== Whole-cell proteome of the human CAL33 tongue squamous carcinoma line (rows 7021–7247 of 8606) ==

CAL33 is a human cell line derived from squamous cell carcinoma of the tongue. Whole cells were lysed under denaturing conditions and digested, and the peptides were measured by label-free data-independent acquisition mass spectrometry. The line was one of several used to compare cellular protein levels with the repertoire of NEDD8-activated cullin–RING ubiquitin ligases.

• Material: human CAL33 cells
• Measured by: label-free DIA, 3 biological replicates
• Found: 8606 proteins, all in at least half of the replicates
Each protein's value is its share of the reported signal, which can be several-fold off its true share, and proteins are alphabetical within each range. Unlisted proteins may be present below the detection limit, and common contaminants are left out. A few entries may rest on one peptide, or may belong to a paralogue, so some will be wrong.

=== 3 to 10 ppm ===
gene,protein name
A0A2R8Y3M9,Group XIIA secretory phospholipase A2
ABCC3,ATP-binding cassette sub-family C member 3
ABHD13,Protein ABHD13
ACKR3,Atypical chemokine receptor 3
ACYP2,Acylphosphatase-2
ADAT2,tRNA-specific adenosine deaminase 2
ADNP2,Activity-dependent neuroprotector homeobox protein 2
AGA,N(4)-(beta-N-acetylglucosaminyl)-L-asparaginase
AGAP1,"Arf-GAP with GTPase, ANK repeat and PH domain-containing protein 1"
AGO3,Protein argonaute-3
AIF1L,Allograft inflammatory factor 1-like
AKAP12,A-kinase anchor protein 12
ALG14,UDP-N-acetylglucosamine transferase subunit ALG14
ALS2,Alsin
AMOTL1,Angiomotin-like protein 1
AMPD3,AMP deaminase 3
AP4S1,AP-4 complex subunit sigma-1
ARHGAP39,Rho GTPase-activating protein 39
ARHGEF28,Rho guanine nucleotide exchange factor 28
ARL15,ADP-ribosylation factor-like protein 15
ARMC12,Armadillo repeat-containing protein 12
ARSB,Arylsulfatase B
ASB3,Ankyrin repeat and SOCS box protein 3
ATAT1,Alpha-tubulin N-acetyltransferase 1
ATF6B,Cyclic AMP-dependent transcription factor ATF-6 beta
ATG2A,Autophagy-related protein 2 homolog A
ATM,Serine-protein kinase ATM
ATP11C,Phospholipid-transporting ATPase IG
ATP8B1,Phospholipid-transporting ATPase IC
ATP9A,Probable phospholipid-transporting ATPase IIA
AXIN1,Axin-1
B3GNT3,"N-acetyllactosaminide beta-1,3-N-acetylglucosaminyltransferase 3"
B4GALT7,"Beta-1,4-galactosyltransferase 7"
BCL3,B-cell lymphoma 3 protein
BCL9,B-cell CLL/lymphoma 9 protein
BLOC1S2,Biogenesis of lysosome-related organelles complex 1 subunit 2
BMP1,Bone morphogenetic protein 1
BORCS8,BLOC-1-related complex subunit 8
C17orf49,Chromosome 17 open reading frame 49
C3orf38,Uncharacterized protein C3orf38
C6orf136,Uncharacterized protein C6orf136
CARD8,Caspase recruitment domain-containing protein 8
CCDC32,Coiled-coil domain-containing protein 32
CCP110,Centriolar coiled-coil protein of 110 kDa
CD248,Endosialin
CDC25B,M-phase inducer phosphatase 2
CDC25C,M-phase inducer phosphatase 3
CDKN2B,Cyclin-dependent kinase 4 inhibitor B
CENPV,Centromere protein V
CEP76,Centrosomal protein of 76 kDa
CERS5,Ceramide synthase 5
CHD7,Chromodomain-helicase-DNA-binding protein 7
CHML,Rab proteins geranylgeranyltransferase component A 2
CLN5,Bis(monoacylglycero)phosphate synthase CLN5
COL3A1,Collagen alpha-1(III) chain
COL6A1,Collagen alpha-1(VI) chain
CPPED1,Serine/threonine-protein phosphatase CPPED1
CRACDL,CRACD-like protein
CTH,Cystathionine gamma-lyase
CUL7,Cullin-7
CYBC1,Cytochrome b-245 chaperone 1
DCN,Decorin
DDC,Aromatic-L-amino-acid decarboxylase
DDHD1,Phospholipase DDHD1
DDX12P,Putative ATP-dependent DNA helicase DDX12
DFFB,DNA fragmentation factor subunit beta
DGLUCY,"D-glutamate cyclase, mitochondrial"
DIAPH3,Protein diaphanous homolog 3
DONSON,Protein downstream neighbor of Son
DYNC1I1,Cytoplasmic dynein 1 intermediate chain 1
ELMO3,Engulfment and cell motility protein 3
EXOG,"Nuclease EXOG, mitochondrial"
FAM193A,Protein FAM193A
FAM83B,Protein FAM83B
FASTKD3,"FAST kinase domain-containing protein 3, mitochondrial"
FBXO28,F-box only protein 28
FBXO38,F-box only protein 38
FBXO9,F-box only protein 9
FGD2,"FYVE, RhoGEF and PH domain-containing protein 2"
FUCA1,Tissue alpha-L-fucosidase
GALK2,N-acetylgalactosamine kinase
GALT,Galactose-1-phosphate uridylyltransferase
GAS2L1,GAS2-like protein 1
GDAP2,Ganglioside-induced differentiation-associated protein 2
GDPD3,Lysophospholipase D GDPD3
GFRA1,GDNF family receptor alpha-1
GK,Glycerol kinase
GLI3,Transcriptional activator GLI3
GLRX2,"Glutaredoxin-2, mitochondrial"
GMFG,Glia maturation factor gamma
GNA15,Guanine nucleotide-binding protein subunit alpha-15
GPBP1L1,Vasculin-like protein 1
GULP1,PTB domain-containing engulfment adapter protein 1
HMG20B,SWI/SNF-related matrix-associated actin-dependent regulator of chromatin subfamily E member 1-related
IFIH1,Interferon-induced helicase C domain-containing protein 1
IFT140,Intraflagellar transport protein 140 homolog
IFT43,Intraflagellar transport protein 43 homolog
IFT46,Intraflagellar transport protein 46 homolog
IGSF8,Immunoglobulin superfamily member 8
ING2,Inhibitor of growth protein 2
IPPK,Inositol-pentakisphosphate 2-kinase
ITGA1,Integrin alpha-1
ITGB3BP,Centromere protein R
ITPR2,"Inositol 1,4,5-trisphosphate-gated calcium channel ITPR2"
KAT6A,Histone acetyltransferase KAT6A
KCTD2,BTB/POZ domain-containing protein KCTD2
KDM5A,Lysine-specific demethylase 5A
KIAA0319L,Dyslexia-associated protein KIAA0319-like protein
KITLG,Kit ligand
KLRG2,Killer cell lectin-like receptor subfamily G member 2
L3MBTL3,Lethal(3)malignant brain tumor-like protein 3
LCP1,Plastin-2
LGALS7,Galectin-7
LIAT1,Protein LIAT1
LRATD1,Protein LRATD1
MAGI3,"Membrane-associated guanylate kinase, WW and PDZ domain-containing protein 3"
MAN1A1,"Mannosyl-oligosaccharide 1,2-alpha-mannosidase IA"
MAP4K1,Mitogen-activated protein kinase kinase kinase kinase 1
MCM8,DNA helicase MCM8
MCUR1,Mitochondrial calcium uniporter regulator 1
MED26,Mediator of RNA polymerase II transcription subunit 26
MEFV,Pyrin
MFSD14B,Hippocampus abundant transcript-like protein 1
MGLL,Monoglyceride lipase
MMP24OS,Protein MMP24OS
MSL2,E3 ubiquitin-protein ligase MSL2
MZB1,Marginal zone B- and B1-cell-specific protein
NISCH,Nischarin
NOS1,Nitric oxide synthase 1
NRG1,"Pro-neuregulin-1, membrane-bound isoform"
NRP1,Neuropilin-1
NTAN1,Protein N-terminal asparagine amidohydrolase
OFD1,Centriole and centriolar satellite protein OFD1
OMA1,"Metalloendopeptidase OMA1, mitochondrial"
PABIR1,PPP2R1A-PPP2R2A-interacting phosphatase regulator 1
PARL,"Presenilin-associated rhomboid-like protein, mitochondrial"
PARP2,Poly [ADP-ribose] polymerase 2
PCGF2,Polycomb group RING finger protein 2
PCNX3,Pecanex-like protein 3
PCOLCE,Procollagen C-endopeptidase enhancer 1
PCSK9,Proprotein convertase subtilisin/kexin type 9
PDCD7,Programmed cell death protein 7
PEX7,Peroxisomal targeting signal 2 receptor
PICK1,PRKCA-binding protein
PIGG,"GPI ethanolamine phosphate transferase 2, catalytic subunit"
PIK3CG,"Phosphatidylinositol 4,5-bisphosphate 3-kinase catalytic subunit gamma isoform"
PLA2G15,Lysosomal phospholipase A and acyltransferase
PLD1,Phospholipase D1
PLEKHA2,Pleckstrin homology domain-containing family A member 2
PPP1R37,Protein phosphatase 1 regulatory subunit 37
PRDM2,PR domain zinc finger protein 2
PTCD2,"Pentatricopeptide repeat-containing protein 2, mitochondrial"
PTPMT1,Phosphatidylglycerophosphatase and protein-tyrosine phosphatase 1
PTS,6-pyruvoyl tetrahydrobiopterin synthase
QSOX1,Sulfhydryl oxidase 1
RAB8B,Ras-related protein Rab-8B
RAD9A,Cell cycle checkpoint control protein RAD9A
RBFA,"Putative ribosome-binding factor A, mitochondrial"
RBM18,Probable RNA-binding protein 18
RBPJ,Recombining binding protein suppressor of hairless
REEP6,Receptor expression-enhancing protein 6
RETREG2,Reticulophagy regulator 2
RGS12,Regulator of G-protein signaling 12
RNF141,RING finger protein 141
RNPC3,RNA-binding region-containing protein 3
RPP25,Ribonuclease P protein subunit p25
SCML2,Sex comb on midleg-like protein 2
SDC3,Syndecan-3
SDCCAG8,Serologically defined colon cancer antigen 8
SDHAF2,"Succinate dehydrogenase assembly factor 2, mitochondrial"
SDR39U1,Epimerase family protein SDR39U1
SDSL,Serine dehydratase-like
SEMA4D,Semaphorin-4D
SENP2,Sentrin-specific protease 2
SEPTIN5,Septin-5
SERPINE1,Plasminogen activator inhibitor 1
SESN3,Sestrin-3
SGMS2,Phosphatidylcholine:ceramide cholinephosphotransferase 2
SH3BP5L,SH3 domain-binding protein 5-like
SHROOM1,Protein Shroom1
SHROOM3,Protein Shroom3
SIX2,Homeobox protein SIX2
SKA3,Spindle and kinetochore-associated protein 3
SLAIN1,SLAIN motif-containing protein 1
SLC5A3,Sodium/myo-inositol cotransporter
SNAPC4,snRNA-activating protein complex subunit 4
SNX21,Sorting nexin-21
STRADA,STE20-related kinase adapter protein alpha
SULF2,Extracellular sulfatase Sulf-2
TAGLN,Transgelin
TASP1,Threonine aspartase 1
TCEAL4,Transcription elongation factor A protein-like 4
TEAD4,Transcriptional enhancer factor TEF-3
TEP1,Telomerase protein component 1
TEX30,Testis-expressed protein 30
TFPI,Tissue factor pathway inhibitor
TGFB1I1,Transforming growth factor beta-1-induced transcript 1 protein
TIMM10B,Mitochondrial import inner membrane translocase subunit Tim10 B
TM7SF3,Transmembrane 7 superfamily member 3
TMEM164,Transmembrane protein 164
TNRC18,Trinucleotide repeat-containing gene 18 protein
TOPORS,E3 ubiquitin-protein ligase Topors
TRIM41,E3 ubiquitin-protein ligase TRIM41
TRIM62,E3 ubiquitin-protein ligase TRIM62
TSC1,Hamartin
TTF1,Transcription termination factor 1
TUSC1,Tumor suppressor candidate gene 1 protein
TUT4,Terminal uridylyltransferase 4
UBTD2,Ubiquitin domain-containing protein 2
UCK1,Uridine-cytidine kinase 1
UNK,RING finger protein unkempt homolog
USH2A,Usherin
USP6NL,USP6 N-terminal-like protein
UVSSA,UV-stimulated scaffold protein A
WDR41,WD repeat-containing protein 41
WDR48,WD repeat-containing protein 48
WDR7,WD repeat-containing protein 7
WDR76,WD repeat-containing protein 76
YAF2,YY1-associated factor 2
YIPF2,Protein YIPF2
ZBED1,E3 SUMO-protein ligase ZBED1
ZFTRAF1,Zinc finger TRAF-type-containing protein 1
ZHX3,Zinc fingers and homeoboxes protein 3
ZNF264,Zinc finger protein 264
ZNF444,Zinc finger protein 444
ZNF462,Zinc finger protein 462
ZNF800,Zinc finger protein 800